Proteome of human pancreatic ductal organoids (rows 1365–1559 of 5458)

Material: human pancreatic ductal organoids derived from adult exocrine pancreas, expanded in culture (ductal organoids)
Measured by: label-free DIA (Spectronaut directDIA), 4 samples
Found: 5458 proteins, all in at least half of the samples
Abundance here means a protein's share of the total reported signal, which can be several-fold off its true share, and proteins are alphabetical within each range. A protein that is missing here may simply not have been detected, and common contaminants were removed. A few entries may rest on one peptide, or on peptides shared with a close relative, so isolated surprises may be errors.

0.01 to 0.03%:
ABAT; ABCB8; ACSL4; ACSS2; ACTN1; ADAM9; ADAR; ADH5; ADSS2; AGPAT1; AHR; ALDH3A1; ALDOB; ARF1; ARF5; ARFGAP3; ARPC2; ATP2A3; ATP6V1B2; C8orf82; CASK; CBX3; CCAR1; CCDC47; CD81; CD9; CD99.
CHLSN; CLDN2; CLIC3; COA3; COPS4; COPS8; COQ8A; COX7B; CSRP1; CST3; CTPS1; CTSH; DAZAP1; DBNL; DCTN3; DDX42; DENR; DKC1; DNAJC1; EBP; ECPAS; EIF2A; EIF2S3; EIF4A2; ELOB; ERG28; ERGIC3.
ERLEC1; ESYT2; FAM114A1; FBP2; FBXO2; FBXO22; FCSK; FEN1; FERMT1; FUNDC2; GALNT1; GGCT; GNAI3; GNE; GNG5; GOLGB1; GPT2; GPX1; H3-3A; HDHD3; HDHD5; HLA-B; HNRNPUL1; HTATIP2; HTRA2; HUWE1; ILVBL.
IQGAP3; KPNA6; LAMTOR3; LIN7C; LPCAT3; MAD2L1; MAN2A1; MAPK3; MBOAT7; MFSD10; MRPL19; MRPL24; MRPL39; MRPL43; MRPL50; MRPL9; MYCBP; NAGK; NAMPT; NDUFA5; NDUFB8; NDUFS8; NEDD1; NHLRC2; NMRAL1; NOP56; NPTN.
NUP62; PAK2; PARP4; PBDC1; PCNA; PDCD6; PDE12; PEF1; PFDN1; PGM3; PLGRKT; PLOD3; POLDIP2; POLR2E; POR; PPIF; PPP3R1; PSMA2; PSMC4; PSMD10; PSMD12; PTBP3; PTPN11; PYM1; RAB5B; RAB6A; RAB8B.
RAD23A; RALA; RAP2B; RBBP7; RBM47; RCC1; RCC2; RNF213; RNPS1; RPL21; RPL24; RPL32; RRAS; RRM2B; RTRAF; S100A4; SAFB; SAR1B; SCCPDH; SEC23A; SEC62; SEC63; SF3B4; SH3GLB2; SLC12A7; SLC2A1; SMARCB1.
SNX5; SON; SPATS2L; SPRYD4; SPTLC1; SRRM2; SRRT; SULT1A1; TAPBP; TARS1; TBRG4; TBXAS1; TCEA1; TIAL1; TJP2; TMEM214; TMEM30B; TMEM33; TPT1; TSFM; TUBB2B; TWF2; TXNDC17; UBA6; UBR4; UFC1; VPS52.
WDR43; XRN2; YIPF1; YIPF5; ZC3H15; ZNF207.